# Phosphomethylpyrimidine kinase (SAOUHSC_02330), Staphylococcus aureus [Q2FWG1]

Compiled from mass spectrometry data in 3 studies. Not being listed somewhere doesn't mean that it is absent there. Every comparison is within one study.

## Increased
Staphylococcus aureus NCTC 8325 cultures in exponential growth phase | 3.13 µM I16 vs DMSO, exponential phase | 2.4x (n=3)
Staphylococcus aureus NCTC 8325 bacteria adhered to 3D-printed Ti-6Al-4V ELI surfaces for 8 h | TiO2 nanotube surface vs plain 3D-printed titanium surface | 3.9x (n=3)

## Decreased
Staphylococcus aureus USA300 JE2 strains grown in Mueller-Hinton broth | monensin-resistant mutant 3 vs susceptible parent strain | 1.6x (n=2)
Staphylococcus aureus USA300 JE2 strains grown in Mueller-Hinton broth | monensin-resistant mutant 4 vs susceptible parent strain | 1.6x (n=2)